Mitochondrial transcription termination factor family protein (mter-4), Caenorhabditis elegans [Q7YTL5]

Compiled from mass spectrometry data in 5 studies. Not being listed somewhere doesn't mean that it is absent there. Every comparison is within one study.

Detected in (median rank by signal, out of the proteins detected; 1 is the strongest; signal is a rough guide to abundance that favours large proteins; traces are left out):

whole organism: rank 2900 of 5200 (2 studies, 2800 to 3000)
whole animal: rank 3400 of 5500 (2 studies, 3300 to 3400)

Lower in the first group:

day 6 vs day 0, wild type, in insoluble protein aggregates from Caenorhabditis elegans: 2.2x (n=3)